# GPM6A (Neuronal membrane glycoprotein M6-a) in Homo sapiens

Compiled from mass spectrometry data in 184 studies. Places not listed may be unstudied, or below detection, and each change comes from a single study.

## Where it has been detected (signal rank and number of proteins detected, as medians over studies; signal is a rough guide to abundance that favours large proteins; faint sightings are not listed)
* temporal cortex	no. 34 of 4800 (2 studies, 26 to 41)
* dentate gyrus	no. 35 of 4900 (1 study)
* cerebellar cortex	no. 33 of 1500 (1 study)
* Purkinje cells	no. 60 of 3400 (1 study)
* cerebellum	no. 66 of 3700 (5 studies, 46 to 780)
* temporal lobe	no. 110 of 3800 (1 study)
* parietal cortex	no. 110 of 3700 (1 study)
* olfactory bulb	no. 100 of 3000 (2 studies, 80 to 120)
* cerebral cortex	no. 140 of 4600 (6 studies, 44 to 550)
* entorhinal cortex	no. 150 of 4800 (1 study)
* occipital cortex	no. 140 of 3800 (1 study)
* amygdala	no. 96 of 1700 (1 study)
* brain	no. 150 of 3800 (5 studies, 88 to 240)
* frontal cortex	no. 160 of 3700 (5 studies, 86 to 660)
* hippocampus	no. 180 of 4100 (4 studies, 57 to 780)
* CA1 region of hippocampus	no. 210 of 5300 (1 study)
* perirhinal cortex	no. 210 of 4900 (1 study)
* iPSC-derived dopaminergic neurons	no. 300 of 8800 (1 study)
* dorsolateral prefrontal cortex	no. 180 of 2800 (1 study)
* brainstem	no. 260 of 4000 (1 study)
* substantia nigra	no. 250 of 3200 (4 studies, 91 to 420)
* motor cortex	no. 250 of 3000 (1 study)
* differentiated neurons	no. 290 of 3200 (1 study)
* iPSC-derived midbrain dopaminergic neurons	no. 440 of 6800 (2 studies, 400 to 480)
* CHLA-266 cells	no. 280 of 2700 (1 study)
* inner limiting membrane	no. 140 of 670 (1 study)
* white matter	no. 300 of 2000 (6 studies, 240 to 800)
* frontal lobe	no. 370 of 3000 (1 study)
* high-grade glioma	no. 410 of 3500 (2 studies, 250 to 580)
* cortical plate	no. 390 of 2600 (1 study)
* hippocampal graft (Homo sapiens with Mus musculus)	no. 690 of 7600 (1 study)
* brain parenchyma	no. 210 of 570 (1 study)
* epiretinal membrane	no. 300 of 1200 (1 study)
* LGG275 astrocytoma cells	no. 670 of 5300 (1 study)
* retina	no. 600 of 4100 (2 studies, 520 to 680)
* glioblastoma primary cells	no. 520 of 3200 (1 study)
* differentiated neural progenitor cells	no. 800 of 5900 (1 study)
* prefrontal cortex	no. 470 of 1600 (3 studies, 52 to 790)
* neurons	no. 880 of 5800 (1 study)
* premotor cortex	no. 730 of 3700 (1 study)
* medulloblastoma	no. 1100 of 7700 (2 studies, 820 to 1400)
* double-positive cells	no. 1000 of 5800 (1 study)
* cerebral organoids	no. 1000 of 6100 (7 studies, 300 to 2000)
* induced neurons	no. 1100 of 6100 (5 studies, 310 to 3300)
* vitreous humor	no. 350 of 560 (1 study)
* cortical organoids	no. 1000 of 4900 (4 studies, 440 to 2400)
* pluripotent stem cell-derived neurons	no. 980 of 4100 (1 study)
* patient-derived glioblastoma cells	no. 980 of 4100 (1 study)
* medulla oblongata	no. 840 of 2900 (1 study)
* medulloblastoma tumor	no. 1400 of 8300 (1 study)
* telencephalic organoids	no. 1200 of 5900 (1 study)
* neural progenitor cells	no. 1200 of 5700 (1 study)
* iPSC-derived retinal pigment epithelium	no. 1400 of 7600 (1 study)
* glioblastoma	no. 990 of 3600 (7 studies, 480 to 4800)
* subplate	no. 500 of 830 (1 study)
* middle temporal gyrus	no. 1000 of 3200 (1 study)
* brain organoids (Homo sapiens with Oropouche virus)	no. 1300 of 5200 (1 study)
* U251 cells	no. 1400 of 5400 (3 studies, 590 to 1600)
* iPSC-derived cortical neurons	no. 1400 of 5500 (2 studies, 1400 to 1500)
* MelJuSo cells	no. 1600 of 6700 (1 study)
* iPSC-derived neural cells	no. 1800 of 8300 (1 study)
* glioma stem cells	no. 1800 of 7000 (3 studies, 1500 to 3200)
* SU-DIPGXIII cells	no. 1100 of 2600 (1 study)
* sensorimotor cortex	no. 1200 of 3200 (1 study)
* ReN-derived astrocytes	no. 1100 of 2300 (1 study)
* meninges	no. 1200 of 2800 (2 studies, 340 to 2000)
* iPSC-derived neurons	no. 1900 of 6900 (3 studies, 1000 to 2300)
* trigeminal ganglion	no. 1200 of 2300 (1 study)
* iris	no. 1400 of 2800 (1 study)
* iPSC-derived astrocytes (Homo sapiens with JC polyomavirus)	no. 2400 of 7600 (1 study)
* iPSC-derived neuronal cells	no. 2400 of 7600 (1 study)
* neural stem cell spheroids	no. 1500 of 2600 (1 study)
* glioblastoma tumor	no. 1700 of 3100 (1 study)
* GSC456 glioblastoma stem cells	no. 2600 of 7000 (1 study)
* ventricular zone	no. 1600 of 2600 (1 study)
* midbrain organoids	no. 2200 of 4400 (2 studies, 260 to 4000)
* OMM2.5 cells	no. 2000 of 3400 (1 study)
* diffuse intrinsic pontine glioma cells	no. 2000 of 3300 (1 study)
* JeKo-1 cells	no. 2800 of 5500 (1 study)
* tonsil	no. 2700 of 5000 (1 study)
* skull	no. 3300 of 5100 (1 study)
* HAP1 cells	no. 3900 of 7400 (6 studies, 2600 to 4800)
* craniopharyngioma	no. 3400 of 5300 (1 study)
* retinal pigment epithelium	no. 3900 of 7100 (1 study)
* liver	no. 3500 of 5600 (3 studies, 3300 to 5200)
* cancer cell lines	no. 4300 of 7300 (1 study)
* HEK293 cells	no. 4800 of 8500 (2 studies, 4400 to 5100)
* kidney tubulointerstitium	no. 4500 of 6800 (1 study)
* neural stem cells	no. 5000 of 8400 (2 studies, 3200 to 6800)
* liver sinusoidal endothelial cells	no. 4500 of 6800 (1 study)
* HEK293 Flp-In cells	no. 5200 of 8400 (1 study)
* iPSC-derived cardiomyocytes	no. 7400 of 11000 (1 study)

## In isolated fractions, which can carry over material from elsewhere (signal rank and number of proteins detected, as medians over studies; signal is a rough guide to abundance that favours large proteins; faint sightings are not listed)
* brain, extracellular vesicles	no. 20 of 2400 (2 studies, 11 to 30)
* prefrontal cortex, small extracellular vesicles	no. 13 of 510 (1 study)
* prefrontal cortex, large extracellular vesicles	no. 20 of 1100 (1 study)
* fetal cortex cerebroids, insoluble extracellular matrix fraction	no. 40 of 2500 (1 study)
* middle frontal gyrus, membranes	no. 46 of 1700 (1 study)
* hippocampus, RIPA buffer extract	no. 110 of 4200 (1 study)
* cerebral organoids, extracellular vesicles	no. 64 of 1300 (1 study)
* white matter, extracellular vesicles	no. 160 of 3500 (1 study)
* OMM2.5 cells, extracellular vesicles	no. 140 of 1600 (1 study)
* frontal cortex, aggregate-depleted supernatant	no. 160 of 1500 (1 study)
* cerebrospinal fluid, extracellular vesicles	no. 150 of 1300 (1 study)
* prefrontal cortex, extracellular matrix	no. 84 of 350 (1 study)
* brain, extracellular matrix	no. 160 of 1200 (1 study)
* parietal cortex, extracellular matrix	no. 120 of 590 (1 study)
* frontal cortex, high-speed pellet	no. 160 of 1100 (1 study)
* cerebral cortex, microvessels	no. 400 of 6100 (1 study)
* cerebral cortex, synaptosomes	no. 150 of 840 (1 study)
* retina, RIPA buffer extract	no. 380 of 4600 (1 study)
* lung, extracellular vesicles	no. 260 of 1800 (1 study)
* angular gyrus, sarkosyl-insoluble fraction	no. 520 of 7500 (1 study)
* cingulate gyrus, sarkosyl-insoluble fraction	no. 210 of 1100 (1 study)
* fetal cortex cerebroids, cellular CHAPS-soluble fraction	no. 340 of 2700 (1 study)
* amniotic fluid, extracellular vesicles	no. 360 of 2600 (2 studies, 180 to 530)
* angular gyrus, Sarkosyl-soluble fraction	no. 460 of 4000 (1 study)
* brain white matter, myelin	no. 490 of 4600 (1 study)
* fetal cortex cerebroids, soluble ECM fraction	no. 390 of 2800 (1 study)
* neuroblastoma xenograft, plasma membrane	no. 500 of 4400 (1 study)
* retina, lysis buffer extract	no. 500 of 4400 (1 study)
* brain, total lysate	no. 250 of 1100 (1 study)
* substantia nigra, neuromelanin granules	no. 340 of 1800 (1 study)
* hippocampus, lysis buffer extract	no. 520 of 4300 (1 study)
* ARPE-19 cells, extracellular vesicles	no. 340 of 1700 (1 study)
* Kelly cells, plasma membrane	no. 520 of 3400 (1 study)
* retina, extracellular vesicles	no. 320 of 1300 (1 study)
* Brodmann area 39 cortex, sarkosyl-insoluble fraction	no. 330 of 1200 (1 study)
* brain microvessels, microvessels	no. 400 of 1600 (1 study)
* HIPEC cells, extracellular vesicles	no. 490 of 2200 (1 study)
* cerebral cortex, synaptoneurosomes	no. 840 of 5400 (1 study)
* spinal cord, synaptoneurosomes	no. 870 of 5500 (1 study)
* iPSC-derived astrocytes, extracellular vesicles	no. 740 of 3600 (1 study)
* retinal pigment epithelium, mitochondria-enriched fraction	no. 800 of 4100 (1 study)
* brain, sarkosyl-insoluble fraction	no. 650 of 2500 (1 study)
* Expi293F cells, extracellular vesicles	no. 710 of 2900 (1 study)
* frontal cortex, sarkosyl-insoluble fraction	no. 620 of 2100 (1 study)
* EBV B lymphoblastoid cells, cell surface	no. 730 of 2700 (1 study)
* iPSC-derived astrocytes, extracellular vesicles (Homo sapiens with JC polyomavirus)	no. 910 of 3600 (1 study)

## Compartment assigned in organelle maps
* plasma membrane	iNeurons

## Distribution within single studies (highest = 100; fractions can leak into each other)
* KOPN-8 cells cell surface 100, EBV B lymphoblastoid cells cell surface 92, RS4;11 cells cell surface 18

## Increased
* human 22Rv1 prostate cancer cells vs human RWPE-1 benign prostate epithelial cells; 22Rv1 prostate cancer cells vs benign RWPE-1 cells, both in MEM: quantified only in 22Rv1 (n=3)
* albumin-depleted amniotic fluid from pregnant women; about 26 weeks vs about 20 weeks of gestation: 1.8× (n=7)
* albumin-depleted amniotic fluid from pregnant women; about 31-33 weeks vs about 20 weeks of gestation: 2.2× (n=7)
* extracellular vesicles isolated from human amniotic fluid; term vs second trimester gestation: 6.3× (n=6)
* human cerebral organoids derived from stem cells; day 25 vs day 0 of differentiation: 1.3× (n=4)
* human cerebral organoids derived from stem cells; day 43 vs day 0 of differentiation: 2.1× (n=4)
* human cerebral organoids derived from stem cells; day 70 vs day 0 of differentiation: 3.9× (n=4)
* human cerebral organoids derived from stem cells; day 120 vs day 0 of differentiation: 4.2× (n=4)
* 10-week cortical organoids differentiated from human induced pluripotent stem cells vs human induced pluripotent stem cells (UCLiOO017-A-1 line); cortical organoids (IDMA medium) vs undifferentiated iPSCs: quantified only in IDMA organoid (n=3)
* 10-week cortical organoids differentiated from human induced pluripotent stem cells vs human induced pluripotent stem cells (UCLiOO017-A-1 line); cortical organoids (BrainPhys medium) vs undifferentiated iPSCs: quantified only in BrainPhys organoid (n=3)
* human neural stem cells differentiated in culture for 14 days vs human neural stem cells in culture; 14 days of differentiation (PBS) vs undifferentiated: 14× (n=3)
* human neocortex-derived neuroepithelial stem cell cultures; 30 days of differentiation vs undifferentiated stem cells: 41× (n=3)
* human neocortex-derived neuroepithelial stem cell cultures; 60 days of differentiation vs undifferentiated stem cells: 82× (n=3)
* human neocortex-derived neuroepithelial stem cell cultures; 90 days of differentiation vs undifferentiated stem cells: 94× (n=3)
* human neocortex-derived neuroepithelial stem cell cultures; 120 days of differentiation vs undifferentiated stem cells: 29× (n=2)
* human hiPSC-derived Ngn2-induced neurons vs human hiPSCs; Ngn2-induced neurons (18 days) vs hiPSCs: 48× (n=2)
* human iPSC-derived NGN2-induced glial-free excitatory neurons (igNeurons) differentiated from iPSCs; 9 days of differentiation vs undifferentiated iPSCs: 24× (n=3)
* human iPSC-derived NGN2-induced glial-free excitatory neurons (igNeurons) differentiated from iPSCs; day 15 vs day 9 of differentiation: 1.9× (n=3)
* human iPSC-derived NGN2-induced glial-free excitatory neurons (igNeurons) differentiated from iPSCs; day 40 neurons vs undifferentiated iPSCs: 91× (n=3)
* human iPSC-derived cells carrying doxycycline-inducible NGN2, cultured feeder-free; day 7 of neuronal induction vs undifferentiated iPSCs: 150× (n=3)
* human iPSC-derived cells carrying doxycycline-inducible NGN2, cultured feeder-free; day 14 of neuronal induction vs undifferentiated iPSCs: 200× (n=3)
* human KOLF2.1J iPSCs differentiated into neurons in culture; day 7 of neuronal differentiation vs undifferentiated iPSCs: quantified only in day 7 (n=5)
* human KOLF2.1J iPSCs differentiated into neurons in culture; day 10 of neuronal differentiation vs undifferentiated iPSCs: quantified only in day 10 (n=5)
* human KOLF2.1J iPSCs differentiated into neurons in culture; day 14 of neuronal differentiation vs undifferentiated iPSCs: quantified only in day 14 (n=5)
* human KOLF2.1J iPSCs differentiated into neurons in culture; day 21 of neuronal differentiation vs undifferentiated iPSCs: quantified only in day 21 (n=5)
* human KOLF2.1J iPSCs differentiated into neurons in culture; day 28 of neuronal differentiation vs undifferentiated iPSCs: quantified only in day 28 (n=5)
* human iPSC-derived (KOLF2.1J) neurons differentiated for 21 days; H1N1 (MOI 5, 48 h) vs mock infection: 1.7× (n=3)
* human LUHMES cells differentiated towards neurons in culture; day 15 of differentiation vs day 0, wild type: 16× (n=3)
* 3D neural stem cell spheroids derived from human SBAD2 iPSCs by neural induction vs human SBAD2 induced pluripotent stem cells; day 21 neural stem cells vs day 0 iPSCs: quantified only in D21 control (n=5)
* human OCI-Ly7 diffuse large B cell lymphoma cells; EZH2 inhibitor vs DMSO: 1.8× (n=4)
* human OCI-Ly8 diffuse large B cell lymphoma cells; DOT1L inhibitor vs DMSO: 1.8× (n=4)
* human OCI-Ly8 diffuse large B cell lymphoma cells; EZH2 inhibitor vs DMSO: 2.2× (n=4)
* human OCI-Ly8 diffuse large B cell lymphoma cells; DOT1L inhibitor plus EZH2 inhibitor vs DMSO: 3.3× (n=4)
* human ReNcell neural stem cells differentiated into neurons; day 8 vs day 0 of neuronal induction, 2D culture: 2.9× (n=2)
* human ReNcell neural stem cells differentiated into neurons; day 18 vs day 0 of neuronal induction, 2D culture: 2.2× (n=2)
* human ReNcell neural stem cells differentiated into neurons; day 3 vs day 0 of neuronal induction, 3D culture: 3.2× (n=2)
* human ReNcell neural stem cells differentiated into neurons; day 8 vs day 0 of neuronal induction, 3D culture: 3.7× (n=2)
* human ReNcell neural stem cells differentiated into neurons; day 18 vs day 0 of neuronal induction, 3D culture: 3.8× (n=2)
* patient-derived SU-DIPGXIII diffuse midline glioma cells; FB23-2 (8 µM, 24 h) vs DMSO: 1.9× (n=3)
* intact dorsal forebrain-enriched telencephalic organoids grown from human H9 embryonic stem cells; day 60 vs day 40: 1.9× (n=3)
* intact dorsal forebrain-enriched telencephalic organoids grown from human H9 embryonic stem cells; day 90 vs day 60: 1.7× (n=3)
* human U251 glioblastoma cells; 10 µM L41 (72 h) vs untreated: 2× (n=3)

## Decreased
* adrenal gland tissue from children; adrenocortical tumour vs normal adrenal tissue: 1.9× (n=32)
* patient-derived GNS166 glioma stem cells; 5 µM DDI199 (48 h) vs untreated: 5.1× (n=3)
* patient-derived GNS166 glioma stem cells cultured as adherent neural stem cell cultures; 5 µM FRB44 vs untreated: 1.8× (n=4)
* patient-derived GNS166 glioma stem cells cultured as adherent neural stem cell cultures; 5 µM FRB56 vs untreated: 2.4× (n=4)
* human HEK293 wild-type cells; hypoxia (1% O2, 1 week) vs normoxia (21% O2): 3.9× (n=3)
* mitoplasts from human HEK293 cells; ATPAF1, ATPAF2 and FMC1 triple knockout vs wild type: 2.6× (n=2)
* human HEK293T cells; chronic heat stress 39 °C for 1 day vs 37 °C, wild type: 2.6× (n=3)
* human HEK293T cells; MARCHF6 knockout vs non-targeting control: 1.4× (n=3)
* day-12 induced neurons derived from human H9 embryonic stem cells; ATG12 knockout vs wild type: 1.3× (n=4)
* small extracellular vesicles from the supernatant of human iPSC-derived astrocytes; TNFα and IL-1β stimulation (14 days) vs unstimulated: 3.2× (n=5)
* human induced pluripotent stem cells differentiated into keratinocytes in culture; passage 0 vs day 17 of differentiation: quantified only in Day 17 (n=5)
* human JeKo-1 mantle cell lymphoma cells with CRISPR activation; CTL019 CAR-T cells (3 days) vs no CAR-T cells, non-targeting control: 2× (n=3)
* human induced pluripotent stem cell-derived retinal pigment epithelium monolayers; 12 h after enzymatic dissociation vs undissociated monolayer: 2.1× (n=3)
* human induced pluripotent stem cell-derived retinal pigment epithelium monolayers; 48 h after enzymatic dissociation vs undissociated monolayer: 2.6× (n=3)
* human U251 glioblastoma cells under continuous temozolomide treatment; temozolomide for 3 days vs untreated: 1.9× (n=5)
* human U251 glioblastoma cells under continuous temozolomide treatment; temozolomide for 6 days vs untreated: 4.7× (n=5)
* human U251 glioblastoma cells under continuous temozolomide treatment; temozolomide for 10 days vs untreated: 2.2× (n=5)
* human U251 glioblastoma cells under continuous temozolomide treatment; temozolomide for 21 days vs untreated: 2× (n=5)

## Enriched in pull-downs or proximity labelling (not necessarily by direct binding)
* anti-FLAG pull-downs from human HEK Flp-In T-REx 293 cells; N-terminally FLAG-HA-tagged FAM98A pull-down vs parental cells without construct: 2.4× (n=3)
* cell surface of human 293T cells; biotinylated glycoproteins vs non-biotinylated background, TECPR2 mutant cells: quantified only in MUT surface (n=4)
* acyl-biotin exchange pull-downs from human HEK293T cells; with hydroxylamine vs without hydroxylamine: quantified only in with hydroxylamine (n=2)
* streptavidin pull-downs from patient-derived glioblastoma culture U3017MG; surface-biotinylated capture vs control capture, hypoxia: quantified only in Surface hypoxia (n=3)
* streptavidin pull-downs from patient-derived glioblastoma culture U3017MG; endocytosed biotinylated capture vs control capture, hypoxia: quantified only in Endocytosed hypoxia (n=3)

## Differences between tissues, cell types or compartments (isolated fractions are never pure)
* extracellular vesicles isolated by density gradient from postmortem brain tissue of individuals with Alzheimer's disease; density fraction 7 (mitochondria-enriched EVs) vs fraction 4 (endo-lysosomal-enriched EVs): 2.4× lower (n=8)
* extracellular vesicles isolated by density gradient from postmortem brain tissue of individuals with Alzheimer's disease; density fraction 8 vs fraction 1: 3.4× lower (n=5)
* cortical brain tissue of healthy adult humans; isolated cerebral vessels vs bulk cortical tissue: 3.3× lower (n=4)
* FACS-sorted cells from human cerebral organoids carrying a DCX-YFP reporter; DCX-YFP positive vs negative cells, time point 2: 6.6× higher (n=3)
* microdissected layers of human developing neocortex; cortical plate vs ventricular zone: 7.1× higher (n=4, technical repeats)
* Homo sapiens; hSYN1::dTomato+ neurons vs SOX2::EGFP+ progenitors at day 40: 1.4× higher (n=3)
* Homo sapiens; hSYN1::dTomato+ neurons vs SOX2::EGFP+ progenitors at day 120: 1.5× higher (n=3)
* Homo sapiens prefrontal cortex; large EVs vs small EVs, both from non-demented controls: 2.4× lower (n=3, technical repeats)
* Homo sapiens cell surface; RS4;11 B-ALL cells vs EBV B lymphoblastoid cells: 4.2× lower (n=3)
* laser-microdissected formalin-fixed post-mortem human brain tissue; white matter vs cortex in control brain: 3× lower (n=3)